COL11A1 (Collagen type XI alpha 1 chain) in Equus caballus [A0A5F5PZG0]

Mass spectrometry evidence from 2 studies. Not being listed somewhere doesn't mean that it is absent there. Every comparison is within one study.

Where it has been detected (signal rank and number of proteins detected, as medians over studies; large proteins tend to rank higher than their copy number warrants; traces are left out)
- articular cartilage: rank 150 of 3000 (1 study)
- deep digital flexor tendon: rank 470 of 3900 (1 study)
- common digital extensor tendon: rank 880 of 3800 (1 study)
- superficial digital flexor tendon: rank 1400 of 4600 (1 study)

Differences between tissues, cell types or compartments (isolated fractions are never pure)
- Equus caballus | deep digital flexor tendon vs common digital extensor tendon | 1.6-fold higher (n=19)